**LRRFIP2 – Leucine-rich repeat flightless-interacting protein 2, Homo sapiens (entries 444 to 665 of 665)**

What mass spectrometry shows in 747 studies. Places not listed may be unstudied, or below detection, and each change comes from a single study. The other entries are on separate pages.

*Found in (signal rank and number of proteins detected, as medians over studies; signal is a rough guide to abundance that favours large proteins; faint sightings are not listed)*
- UT-7 cells	#3600 of 5900 (1 study)
- pluripotent stem cells	#3500 of 5600 (1 study)
- HT-29 cells	#4300 of 8300 (4 studies, 3600 to 4600)
- Capan-2 cells	#3300 of 4900 (1 study)
- EGI-1 cells	#3600 of 5800 (1 study)
- MEG-01 cells	#4000 of 7300 (2 studies, 3400 to 4600)
- GP2d cells	#3700 of 6200 (1 study)
- Burkitt lymphoma tumor	#3300 of 4900 (1 study)
- induced pluripotent stem cells	#4200 of 7900 (9 studies, middle half 3300 to 4600)
- HEK293 cells	#4000 of 7100 (25 studies, middle half 3400 to 4400)
- iPSC-derived midbrain dopaminergic neurons	#4000 of 6800 (2 studies, 3800 to 4100)
- AMO-1 cells	#3500 of 5300 (1 study)
- iPSC-derived endothelial cells	#4000 of 6700 (1 study)
- UM-UC-3 cells	#3500 of 5200 (1 study)
- T47D cells	#3600 of 5600 (5 studies, 1900 to 3900)
- AGS cells	#3500 of 5300 (3 studies, 3400 to 3600)
- pancreatic tumor	#4400 of 8200 (2 studies, 3900 to 5000)
- A549-ACE2 cells (Homo sapiens with Severe acute respiratory syndrome-related coronavirus)	#3700 of 5700 (1 study)
- H441 cells	#4300 of 7700 (2 studies, 4100 to 4500)
- PNT1A cells	#3600 of 5300 (1 study)
- SU.86.86 cells	#4400 of 7900 (1 study)
- MOLT-4 cells	#3500 of 5000 (1 study)
- iPSC-derived microglia	#4000 of 6500 (1 study)
- Calu-3 cells	#4300 of 7400 (2 studies)
- germinal vesicle oocytes	#3900 of 6000 (1 study)
- exocrine pancreas parenchyma	#3800 of 5900 (1 study)
- Calu-3 cells (Homo sapiens with Severe acute respiratory syndrome coronavirus 2)	#4400 of 7400 (3 studies, 4200 to 4500)
- MDA-MB-468 cells	#4200 of 6700 (3 studies, 3600 to 4500)
- ovarian tumor	#4600 of 8100 (2 studies, 4500 to 4800)
- JJN-3 cells	#4700 of 8400 (1 study)
- 2-cell embryo	#4000 of 6100 (1 study)
- TT cells	#4700 of 8100 (1 study)
- NCI-H292 cells	#4000 of 6000 (1 study)
- LNCaP cells	#4200 of 6400 (4 studies, 3100 to 4400)
- breast	#4300 of 6600 (2 studies, 3500 to 5000)
- OCI-AML5 cells	#4000 of 5900 (1 study)
- HMy2.C1R cells	#4600 of 7700 (1 study)
- Ramos cells	#4400 of 6800 (1 study)
- jejunal enteroids	#4400 of 6700 (1 study)
- microglia	#4600 of 7200 (1 study)
- OV231 cells	#4600 of 7200 (1 study)
- T-REx-293 cells	#5200 of 8900 (1 study)
- IMR-90 cells	#4800 of 7500 (1 study)
- iPSC-derived cardiac cells	#4600 of 6800 (1 study)
- medulloblastoma	#4900 of 7700 (2 studies, 4600 to 5200)
- gastric cancer cell lines	#4900 of 7500 (1 study)
- BE(2)-C cells	#4900 of 7400 (1 study)
- medulloblastoma tumor	#5300 of 8300 (1 study)
- SNU-C5 cells	#5200 of 8000 (1 study)
- SNU-C5 cells (Homo sapiens with Escherichia coli)	#5600 of 9100 (1 study)
- NCI-H660 cells	#5800 of 9500 (1 study)
- NCI-H929 cells	#5700 of 8500 (1 study)

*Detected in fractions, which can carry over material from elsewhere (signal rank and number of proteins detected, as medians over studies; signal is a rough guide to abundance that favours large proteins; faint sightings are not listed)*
- HEK293T cells, SEC61b-positive ER membrane vesicles	#270 of 1700 (1 study)
- myotubes, culture medium	#370 of 2500 (1 study)
- Jurkat cells, extracellular vesicles	#780 of 4600 (1 study)
- C91/PL cells, virions (Homo sapiens with Human T-lymphotropic virus 1)	#540 of 2100 (1 study)
- iPSC-derived cardiac fibroblast matrix, decellularized extracellular matrix	#1000 of 5700 (1 study)
- HEK293T cells, microsomes	#1100 of 5600 (1 study)
- iPSC-derived astrocytes, culture medium	#850 of 3100 (1 study)
- fibroblasts, cytosol (Homo sapiens with Murine respirovirus)	#1200 of 5900 (1 study)
- fibroblasts, cytosol	#1300 of 6100 (1 study)
- foreskin fibroblasts, nucleus	#1200 of 4500 (1 study)
- MDA-MB-231 cells, nucleus	#1300 of 4600 (1 study)
- HBEC34-KT cells, culture medium	#1400 of 5000 (1 study)
- IMR-90 cells, insoluble fraction	#2000 of 7300 (1 study)

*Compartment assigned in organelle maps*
- cytosol	U2OS cells, NCI-H2009 cells, iNeurons
- cytosol, including cytoskeleton	HCC827 cells, U251 cells

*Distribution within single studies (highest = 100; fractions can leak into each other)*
- foreskin fibroblasts 100, embryoid bodies 21, induced pluripotent stem cells 21
- RKO cells 100, HT-29 cells 60, induced pluripotent stem cells 46
- foreskin fibroblasts 100, embryonic stem cells 44, embryoid bodies 39
- foreskin fibroblasts 100, embryoid bodies 39, embryonic stem cells 36
- SET-2 cells 100, RS4;11 cells 93, SD-1 cells 84, KG-1a cells 78, down to OCI-AML5 cells 19
- RPMI-7951 cells 100, SK-MEL-3 cells 73, A375 cells 62, G-361 cells 46, down to SK-MEL-1 cells 42
- foreskin fibroblasts 100, 2102Ep cells 49
- HUVEC 100, iPSC-derived endothelial cells 41, induced pluripotent stem cells 23
- Jurkat cells 100, CAL-33 cells 89, HEK293T cells 57, SK-N-AS cells 44
- SNU-387 cells 100, Huh7 cells 86, HuH-1 cells 75, HLE cells 71, down to PH5CH hepatocytes 49
- BLM cells 100, NCI-H1975 cells 96, LPS141 cells 81, K562 cells 69, down to MCF7 cells 35
- SW1990 cells 100, MIA PaCa-2 cells 50, AsPC-1 cells 50, HPAC cells 44, down to Panc 10.05 cells 11
- SNU-387 cells 100, Huh7 cells 87, HuH-1 cells 76, PH5CM-LTb1 cells 72, down to PH5CH cells 49
- pancreatic stellate cells 100, PANC-1 and stellate cell co-culture 52, PANC-1 cells 49
- fractions of neural stem cells: nucleus 100, cytosol 36, whole 30
- fractions of HEK293T cells: whole 100, microsomes 87, REEP5-positive ER membrane vesicles 45
- fractions of HEK293T cells: SEC61b-positive ER membrane vesicles 100, microsomes 30, whole 14

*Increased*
- SARS-CoV-2 infection (24 h) vs uninfected, in human A549-ACE2 cells: 1.4-fold (n=2)
- BT-549 triple-negative breast cancer cells vs non-tumorigenic MCF-10A cells, in human BT-549 breast cancer cells vs human MCF-10A breast epithelial cells: 2.9-fold (n=9)
- differentiated cells vs stem cells, in differentiated epithelial cells of human colon organoids grown in vitro vs stem cells of human colon organoids grown in vitro: 2.3-fold (n=3)
- gefitinib-resistant HCC827/GR vs parental HCC827, in human HCC827 lung adenocarcinoma cells: 1.7-fold (n=3)
- day 12 of HC3X differentiation vs day 0 undifferentiated, in human induced pluripotent stem cells undergoing hepatogenic differentiation: 2-fold (n=4)
- day 20 of HC3X differentiation vs day 0 undifferentiated, in human induced pluripotent stem cells undergoing hepatogenic differentiation: 2.3-fold (n=4)
- venetoclax-azacitidine resistant subline vs parental, in human HL-60 acute myeloid leukemia cells: 1.5-fold (n=4)
- day 7 vs day 0 of differentiation, in human imBMEP-A immortalized bone marrow erythroid progenitor cells: 2-fold (n=8)
- induced hepatocytes vs iPSCs, both control, in induced hepatocytes differentiated from human iPSCs in culture vs human induced pluripotent stem cells: 2.2-fold (n=5)
- day 1 vs day 0 of neuronal differentiation, in H9 human embryonic stem cells differentiating into induced neurons by NGN2 induction: 1.8-fold (n=2)
- day 2 vs day 0 of neuronal differentiation, in H9 human embryonic stem cells differentiating into induced neurons by NGN2 induction: 2-fold (n=2)
- day 4 vs day 0 of neuronal differentiation, in H9 human embryonic stem cells differentiating into induced neurons by NGN2 induction: 2.2-fold (n=2)
- day 6 vs day 0 of neuronal differentiation, in H9 human embryonic stem cells differentiating into induced neurons by NGN2 induction: 2.1-fold (n=2); this study has 3 more such comparisons
- day 60 vs day 5 of maturation, wild type, in human iPSC-derived cardiomyocytes: 4-fold (n=3)
- day 17 of differentiation vs day 0, in human induced pluripotent stem cells differentiated into keratinocytes in culture: 1.6-fold (n=5)
- day 14 of neuronal differentiation vs undifferentiated iPSCs, in human KOLF2.1J iPSCs differentiated into neurons in culture: 1.5-fold (n=5)
- day 21 of neuronal differentiation vs undifferentiated iPSCs, in human KOLF2.1J iPSCs differentiated into neurons in culture: 1.8-fold (n=5)
- day 28 of neuronal differentiation vs undifferentiated iPSCs, in human KOLF2.1J iPSCs differentiated into neurons in culture: 2.1-fold (n=5)
- day 13 of differentiation vs day 0 iPSCs, in human Ff-I01 iPSCs differentiated into hepatocyte-like cells in 2D culture: 1.6-fold (n=3)
- day 17 of differentiation vs day 0 iPSCs, in human Ff-I01 iPSCs differentiated into hepatocyte-like cells in 2D culture: 2.7-fold (n=2)
- day 21 of differentiation vs day 0 iPSCs, in human Ff-I01 iPSCs differentiated into hepatocyte-like cells in 2D culture: 1.7-fold (n=3)
- 10 nM R1881 vs ethanol vehicle, in human LNCaP cells grown in charcoal-stripped serum medium: 2.9-fold (n=3)
- FGF2 (24 h) vs control, in human MCF-7 breast cancer cells: 2.1-fold (n=3)
- long-term estrogen-deprived (LTED) vs parental, both serum-starved and unstimulated, in human MCF7 breast cancer cells: 2-fold (n=3)
- long-term estrogen-deprived (LTED) cells in their own estrogen-free medium vs parental cells in normal medium, in human MCF7 breast cancer cells: 2.1-fold (n=3)
- MDA-MB-231 triple-negative breast cancer cells vs non-tumorigenic MCF-10A cells, in human MDA-MB-231 breast cancer cells vs human MCF-10A breast epithelial cells: 2.4-fold (n=9)
- BCL2 inhibitor (72 h) vs DMSO, in human high-grade serous ovarian cancer cells: 2.3-fold (n=3)
- PC3 prostate cancer cells vs benign RWPE-1 cells, both in MEM, in human PC3 prostate cancer cells vs human RWPE-1 benign prostate epithelial cells: 1.6-fold (n=3)
- retinoic acid then retinoic acid plus TPA in 3% FBS for 6 days vs undifferentiated, in human SH-SY5Y neuroblastoma cells: 1.6-fold (n=3)
- H2O2 (20 min) vs untreated, in chromatin fraction of human U2OS cells: 1.6-fold (n=4)
- 1 nM R1881 for 14 h vs DMSO, in human VCaP prostate cancer cells after 2 days in hormone-deprived medium: 1.8-fold (n=3)
- 1 nM R1881 for 28 h vs DMSO, in human VCaP prostate cancer cells after 2 days in hormone-deprived medium: 2.2-fold (n=3)

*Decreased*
- EBV infection (2 days) vs uninfected, in primary B cells isolated from human peripheral blood and cultured: 1.3-fold (n=3)
- 7 days storage vs immediate processing, citrate tube, in large extracellular vesicles isolated from blood plasma of healthy adults: 15-fold (n=3)
- cortical organoids (BrainPhys medium) vs undifferentiated iPSCs, in 10-week cortical organoids differentiated from human induced pluripotent stem cells vs human induced pluripotent stem cells (UCLiOO017-A-1 line): 1.9-fold (n=3)
- conversion into adipocyte-like cells vs non-converted fibroblasts, in normal human dermal fibroblasts cultured in vitro: 1.7-fold (n=6)
- rosiglitazone vs solvent control, in adipocytes differentiated in culture from stromal vascular fraction cells of human subcutaneous adipose tissue: 1.8-fold (n=7)
- Barrett's esophagus vs normal esophagus, in esophageal biopsies from humans: 2.1-fold (n=5)
- MG132 vs DMSO in cysteine-free medium, in human HEK293T cells: 1.6-fold (n=4)
- HCMV infection (72 h) vs mock, in ZAP knockout cells, in human HFF-1 foreskin fibroblasts: 1.6-fold (n=4)
- iPSC 201B7 vs parental dermal fibroblasts, in human induced pluripotent stem cells 201B7 vs human dermal fibroblasts HDF1388 in culture: 3.7-fold (n=3)
- HSV-1 (MOI 1, 5 days) vs mock infection, in human iPSC-derived (KOLF2.1J) neurons differentiated for 21 days: 1.7-fold (n=3)
- day 7 of differentiation vs day 0 iPSCs, in human Ff-I01 iPSCs differentiated into hepatocyte-like cells in 2D culture: 1.5-fold (n=3)
- chronic BRAF-inhibitor resistant vs parental, both DMSO-treated, in human K029A melanoma cells: 1.6-fold (n=3)
- ATP6V1E1 knockdown vs non-targeting control, in lysosomes isolated by Lyso-IP from human K562 CRISPRi cells (total lysosomal extract): 2.2-fold (n=3)
- differentiation day 3 (72 h) vs proliferating myoblasts (day -1), in immortalized human KM155C25 skeletal muscle satellite cells: 1.3-fold (n=3)
- differentiation day 4 (96 h) vs proliferating myoblasts (day -1), in immortalized human KM155C25 skeletal muscle satellite cells: 1.4-fold (n=3)
- co-culture with neural progenitor cells vs spheroids alone, in human MCF-7 breast cancer cells FACS-sorted from 3D spheroids: 1.8-fold (n=4)
- formalin-fixed paraffin-embedded vs fresh frozen preservation, in WHO grade I meningioma tumour tissue from patients: 1.6-fold (n=8)
- day 10 vs day 1 of differentiation, without IGF1, in primary human myotubes differentiated in culture from skeletal muscle myoblasts in serum-free medium: 1.8-fold (n=4)
- day 10 vs day 1 of differentiation, with IGF1, in primary human myotubes differentiated in culture from skeletal muscle myoblasts in serum-free medium: 1.9-fold (n=4)
- day 18 vs day 0 of neuronal induction, 3D culture, in human ReNcell neural stem cells differentiated into neurons: 1.5-fold (n=2)
- 10 µM TBBPS vs DMSO (8 days), in in vitro differentiated human SGBS adipocytes: 1.6-fold (n=4)
- 10 µM TCBPS vs DMSO (8 days), in in vitro differentiated human SGBS adipocytes: 1.5-fold (n=4)
- PMA-differentiated M0 macrophages vs undifferentiated THP-1 monocytes, in PMA-differentiated human THP-1 macrophages vs human THP-1 cells: 1.7-fold (n=3)

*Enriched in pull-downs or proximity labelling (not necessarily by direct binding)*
- FLAG-PLIN5(Δ461-463) pull-down vs FLAG-β-Gal pull-down, in anti-FLAG pull-downs from human AC16 cardiomyocytes: quantified only in PLIN5 Δ461-463 IP (n=3)
- 6psHA pull-down vs biotin alone, in pull-downs with NeutrAvidin beads from lysates of human bone marrow stromal cells: quantified only in 6psHA (n=5)
- 2'MOE phosphorothioate SSO pull-down vs beads alone, in streptavidin bead pull-downs from lysates of differentiated human KM571 muscle cells: quantified only in 2'MOE SSO (n=3)
- IQGAP3 promoter region 1 DNA pull-down vs control pull-down, in biotinylated DNA pull-downs from nuclear extracts of human glioblastoma stem cells: 21-fold (n=2)
- IQGAP3 promoter region 2 DNA pull-down vs control pull-down, in biotinylated DNA pull-downs from nuclear extracts of human glioblastoma stem cells: 22-fold (n=2)
- UTP4-GFP pull-down vs control, in anti-GFP pull-downs from human HCT116 cells: 2.8-fold (n=3)
- APEX2-HspB2 with equimolar HspB3 vs APEX2-NLS control, in streptavidin pull-downs of biotinylated proteins from human HEK293T cells: 2.5-fold (n=2)
- anti-GFP vs anti-IgG pull-down, cells expressing mRFP-Q74 and GFP, in immunoprecipitates from human HEK293T cells: quantified only in anti-GFP, Q74+GFP (n=3)
- MCP-BEL1-VP16x2 pull-down vs unfused MCP pull-down, in anti-FLAG pull-downs from human HEK293T cells expressing dCas9 and a CXCR4-targeting gRNA: quantified only in BEL1-VP16x2 (n=4)
- MCP-VP16x2-BEL1 pull-down vs unfused MCP pull-down, in anti-FLAG pull-downs from human HEK293T cells expressing dCas9 and a CXCR4-targeting gRNA: quantified only in VP16x2-BEL1 (n=4)
- MCP-E1A-HSF1-MLLx3 pull-down vs unfused MCP pull-down, in anti-FLAG pull-downs from human HEK293T cells expressing dCas9 and a CXCR4-targeting gRNA: quantified only in E1A-HSF1-MLLx3 (n=4)
- MCP-VIRF2-ICP4-11-MLLx3 pull-down vs unfused MCP pull-down, in anti-FLAG pull-downs from human HEK293T cells expressing dCas9 and a CXCR4-targeting gRNA: quantified only in VIRF2-ICP4-MLLx3 (n=4)
- anti-AAK1 IP from wild-type vs AAK1 knockout cells, in anti-AAK1 immunoprecipitates from human hTERT RPE1 cells: 5.9-fold (n=4)
- CDK5RAP2 pull-down vs no-antibody control, both nocodazole-treated, in centrosome-bait immunoprecipitates from iPSC-derived human neural stem cells (day 15): quantified only in CDK5RAP2 nocodazole (n=4)
- His6-Max pull-down vs His6-GFP control pull-down, in His6-tagged bait pull-downs on m-IMAC columns from human MCF-7 cell lysate: 2.8-fold (n=3, technical repeats)
- MFN2 pull-down vs IgG control pull-down, in wild-type cells, in anti-MFN2 immunoprecipitations from human MShef11 embryonic stem cells vs anti-IgG control immunoprecipitations from human MShef11 embryonic stem cells: 5.3-fold (n=3)
- anti-phospho-STAT3 (Y705) pull-down vs IgG control pull-down, scrambled siRNA, in pull-downs from human primary CD4+ T cells differentiated in culture into Th17 cells: quantified only in Scrambled pSTAT3 (n=4)
- RPA70 pull-down vs IgG control, in anti-RPA70 immunoprecipitates from FACS-sorted G1-phase human U-2 OS FUCCI cells vs anti-IgG control immunoprecipitates from FACS-sorted G1-phase human U-2 OS FUCCI cells: quantified only in RPA70 IP (n=4)

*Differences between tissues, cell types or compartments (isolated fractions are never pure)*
- embryonal carcinoma cells vs foreskin fibroblasts, in Homo sapiens: 1.9-fold lower (n=3)
- late vs early endosomes, infected without amphotericin B, in Homo sapiens A549 cells: 1.7-fold lower (n=3)
- cancer-associated fibroblasts vs cancer cell lines, in Homo sapiens: 2.1-fold higher (n=3)
- nucleus vs cytosol, resting cells, in Homo sapiens CD4+ T cells: 1.5-fold lower (n=3)
- membrane/organelle fraction vs cytosol, resting cells, in Homo sapiens CD4+ T cells: 2.2-fold lower (n=3)
- isolated cerebral vessels vs bulk cortical tissue, in cortical brain tissue of healthy adult humans: 2.2-fold higher (n=4)
- embryonic stem cells vs foreskin fibroblasts, in Homo sapiens: quantified only in Fibroblasts (n=3)
- fibroblastic foci vs IPF alveoli, in laser-capture microdissected formalin-fixed lung tissue from humans: 28-fold higher (n=12)
- fibroblasts vs iPSCs, in Homo sapiens: 4.7-fold higher (n=3)
- foreskin fibroblasts vs H9 embryonic stem cells, in Homo sapiens: 2.3-fold higher (n=3)
- foreskin fibroblasts vs HS980 embryonic stem cells, in Homo sapiens: 2.8-fold higher (n=3)
- nuclear vs cytoplasmic fraction, mock-infected, in Homo sapiens foreskin fibroblasts: 2.1-fold higher (n=3)
- microsomes vs cell lysate, in human HEK293T cells expressing cleavable epitope-tagged SEC61b: 2.1-fold higher (n=3)
- HUVECs vs iPSCs, in Homo sapiens: 4.3-fold higher (n=3)
- 100,000 g pellet vs 10,000 g pellet, in extracellular vesicles from conditioned medium of human Jurkat cells: 2.4-fold lower (n=3)
- nucleus vs whole cell input, in human neural stem cells: 3.2-fold higher (n=4)
- nucleus vs cytosol, in human neural stem cells: 2.5-fold higher (n=4)
- RKO cells vs iPSCs, in Homo sapiens: 2.2-fold higher (n=3)
- type II vs type I fibers, before training, in Homo sapiens skeletal muscle: 1.7-fold higher (n=12)
- skull vs pelvis, in Homo sapiens: 1.6-fold higher (n=15)

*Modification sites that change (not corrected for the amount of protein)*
- S18 phosphorylation (Q9Y608): 10% serum (10 min) vs untreated, in human cardiac myocytes (HCM) in culture: 2.8-fold higher (n=4)
- S18 phosphorylation (Q9Y608): 10% serum (10 min) vs untreated, in human DLD-1 cells: 1.7-fold higher (n=4)
- S18 phosphorylation (Q9Y608): Salmonella infection (30 min) vs uninfected, in human HCT116 cells: 4.2-fold higher (n=3)
- S18 phosphorylation (Q9Y608): Salmonella infection (2 h) vs uninfected, in human HCT116 cells: 1.7-fold higher (n=3)
- S18 phosphorylation (Q9Y608): Salmonella infection for 2 h vs 30 min, in human HCT116 cells: 2.3-fold lower (n=3)
- S18 phosphorylation (Q9Y608): long-term estrogen-deprived (LTED) vs parental, both serum-starved and unstimulated, in human MCF7 breast cancer cells: 6.8-fold higher (n=3)
- S18 phosphorylation (Q9Y608): brigatinib (2.5 µM, 1 h) vs untreated, in human OVCAR-8 ovarian cancer cells: 1.4-fold lower (n=3)
- S18 phosphorylation (Q9Y608): brigatinib (2.5 µM, 24 h) vs untreated, in human OVCAR-8 ovarian cancer cells: 1.5-fold lower (n=3)
- S308 phosphorylation (Q9Y608): hypoxia and glucose deprivation vs normoxia and glucose-replete, in human 5637 bladder cancer cells: 2.2-fold lower (n=3)
- S308 phosphorylation (Q9Y608): 10% serum (10 min) vs untreated, in human HaCaT cells: 9.1-fold lower (n=4)
- S308 phosphorylation (Q9Y608): DYRK1B-SFB overexpression (doxycycline, 36 h) vs DYRK1B control line, in human RPE1 epithelial cells: 2-fold higher (n=2)
- S309 phosphorylation (Q9Y608): CRP-XL (10 µg/ml, 5 min) vs resting, in washed blood platelets from healthy adult volunteers: 1.4-fold lower (n=5)
- S309 phosphorylation (Q9Y608): DYRK1A(WT)-SFB overexpression vs parental, in human RPE-1 retinal pigment epithelial cells: 1.6-fold higher (n=4)
- S309 phosphorylation (Q9Y608): kinase-dead DYRK1A(K188R)-SFB vs wild-type DYRK1A-SFB overexpression, in human RPE-1 retinal pigment epithelial cells: 1.5-fold lower (n=4)
- S320 phosphorylation (Q9Y608): 30 min anti-IgM stimulation vs unstimulated, both with DMSO solvent, in human BL-2 Burkitt lymphoma cells: 2-fold lower (n=2)
- S320 phosphorylation (Q9Y608): CRP-XL (10 µg/ml, 5 min) vs resting, in washed blood platelets from healthy adult volunteers: 1.7-fold lower (n=5)
- S320 phosphorylation (Q9Y608): MRTX1257 (24 h) vs DMSO, in human NCI-H358 lung cancer cells: 1.6-fold higher (n=4)
- S320 phosphorylation (Q9Y608): activation for 18 h vs unstimulated, in human Jurkat T cells: 2.6-fold lower (n=3)
- S320 phosphorylation (Q9Y608): USP7 inhibitor (4 h) vs untreated, in human retinal pigment epithelial cells: 1.8-fold lower (n=2)
- S320 phosphorylation (Q9Y608): okadaic acid vs untreated, in human retinal pigment epithelial cells: 3.9-fold lower (n=3)
- S320 phosphorylation (Q9Y608): differentiated adipocytes (solvent) vs preadipocytes, in differentiated human SGBS adipocytes at day 12 vs human SGBS preadipocytes: 3.7-fold lower (n=4)
- S320 phosphorylation (Q9Y608): SCF (30 min) vs untreated, in human skin-derived mast cells cultured from skin: 3.5-fold lower (n=3)
- S320 phosphorylation (Q9Y608): SCF (30 min) vs untreated, in human skin-derived mast cells cultured from foreskin tissue: 3.5-fold lower (n=3)
- S323 phosphorylation (Q9Y608): 10% serum (10 min) vs untreated, in human cardiac myocytes (HCM) in culture: 110-fold lower (n=4)
- S323 phosphorylation (Q9Y608): 10% serum (10 min) vs untreated, in human DLD-1 cells: 300-fold lower (n=4)
- S323 phosphorylation (Q9Y608): 10% serum (10 min) vs untreated, in human HaCaT cells: 710-fold lower (n=4)
- S324 phosphorylation (Q9Y608): CRP-XL (10 µg/ml, 5 min) vs resting, in washed blood platelets from healthy adult volunteers: 1.5-fold lower (n=5)
- S324 phosphorylation (Q9Y608): 10% serum (10 min) vs untreated, in human DLD-1 cells: 71-fold higher (n=4)
- S324 phosphorylation (Q9Y608): monkeypox virus infection (12 h) vs mock, in human foreskin fibroblast HFF-1 cells: 3.7-fold lower (n=5)
- S324 phosphorylation (Q9Y608): 10% serum (10 min) vs untreated, in human ML-1 cells: 140-fold lower (n=4)
- S324 phosphorylation (Q9Y608): 1 µM ALGERNON (72 h) vs untreated, in human U251 glioblastoma cells: 120-fold lower (n=4)
- S324 phosphorylation (Q9Y608): 10 µM ALGERNON (72 h) vs untreated, in human U251 glioblastoma cells: 18-fold lower (n=4)
- S328 phosphorylation (Q9Y608): okadaic acid vs untreated, in human retinal pigment epithelial cells: 1.7-fold lower (n=3)
- S328 phosphorylation (Q9Y608): 2 µM rosiglitazone vs solvent control, in differentiated human SGBS adipocytes at day 12: 1.8-fold higher (n=4)
- S328 phosphorylation (Q9Y608): differentiated adipocytes (solvent) vs preadipocytes, in differentiated human SGBS adipocytes at day 12 vs human SGBS preadipocytes: 2.4-fold lower (n=4)
- S328 phosphorylation (Q9Y608): 8 days vs 0 min of differentiation, in human pluripotent stem cells differentiating into cerebral organoids: 1.6-fold higher (n=4)
- S332 phosphorylation (Q9Y608): CT45 siRNA vs control siRNA, carboplatin, in human 59M ovarian cancer cells: 4.2-fold higher (n=4)
- S582 phosphorylation (Q9Y608): 10% serum (10 min) vs untreated, in human cardiac myocytes (HCM) in culture: 7.3-fold higher (n=4)
- S582 phosphorylation (Q9Y608): 10% serum (10 min) vs untreated, in human DLD-1 cells: 6.9-fold higher (n=4)
- T316 phosphorylation (Q9Y608): vvDD-IL2 vaccinia virus infection vs mock, in human PANC-1 pancreatic carcinoma cells: 1.4-fold lower (n=4)
- T317 phosphorylation (Q9Y608): CRP-XL (10 µg/ml, 5 min) vs resting, in washed blood platelets from healthy adult volunteers: 1.6-fold lower (n=5)
- T317 phosphorylation (Q9Y608): 10% serum (10 min) vs untreated, in human cardiac myocytes (HCM) in culture: 5.8-fold higher (n=4)
- T331 phosphorylation (Q9Y608): additional 10% serum (10 min) vs untreated, in human SU-DHL-4 cells: 44-fold higher (n=4)
- Y348 phosphotyrosine (Q9Y608): CRP-XL (10 µg/ml, 5 min) vs resting, in washed blood platelets from healthy adult volunteers: 3.4-fold higher (n=5)